Title: Schizosaccharomyces pombe fio1 – Iron transport multicopper oxidase fio1

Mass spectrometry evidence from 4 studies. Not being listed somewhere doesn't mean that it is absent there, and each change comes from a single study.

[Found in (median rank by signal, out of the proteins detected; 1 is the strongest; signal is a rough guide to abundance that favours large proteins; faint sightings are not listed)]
  cultured cells [#720 of 2400 (3 studies, 560 to 1000)]

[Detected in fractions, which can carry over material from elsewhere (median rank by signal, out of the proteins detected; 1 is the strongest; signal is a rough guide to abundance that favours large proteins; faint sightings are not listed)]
  cultured cells, culture medium [#260 of 2800 (1 study)]

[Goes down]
  thiamine (4 h, slp1 repression) vs 0 h, in fission yeast p41-nmt1:slp1 cells grown in EMM: 1.6-fold (n=4)
  thiamine (5 h, slp1 repression) vs 0 h, in fission yeast p41-nmt1:slp1 cells grown in EMM: 1.6-fold (n=4)
  thiamine (6 h, slp1 repression) vs 0 h, in fission yeast p41-nmt1:slp1 cells grown in EMM: 1.7-fold (n=4)